Title: Transmembrane protein (TGGT1_234530), Toxoplasma gondii

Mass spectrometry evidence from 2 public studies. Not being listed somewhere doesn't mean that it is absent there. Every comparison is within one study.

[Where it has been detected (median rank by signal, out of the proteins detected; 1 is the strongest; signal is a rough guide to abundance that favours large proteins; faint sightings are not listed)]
• tachyzoites  rank 3700 of 5300 (1 study)

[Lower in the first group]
• Toxoplasma gondii tachyzoites (RH dKU80 background) complemented with TgPRO, grown in human fibroblasts and isolated; 1% oxygen vs 21% oxygen, in parasites with wild-type TgPRO: 1.5x (n=3)
• Toxoplasma gondii tachyzoites (RH dKU80 background) complemented with TgPRO, grown in human fibroblasts and isolated; 1% oxygen vs 21% oxygen, in parasites with RNA-binding-deficient TgPRO mutant: 1.4x (n=3)